== Beta-1,3-glucosyltransferase (I79_002074), Cricetulus griseus ==

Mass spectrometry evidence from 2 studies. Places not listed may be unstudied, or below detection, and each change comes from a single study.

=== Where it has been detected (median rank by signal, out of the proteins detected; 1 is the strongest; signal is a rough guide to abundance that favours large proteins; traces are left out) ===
CHO-K1 cells  #2800 of 5500 (1 study)
CHO-K1GS cells  #2900 of 4700 (1 study)

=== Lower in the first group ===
stationary phase (168 h) vs exponential growth phase (96 h) — non-antibody-producing CHO-K1GS cells grown in shake-flask culture — 1.7x (n=4)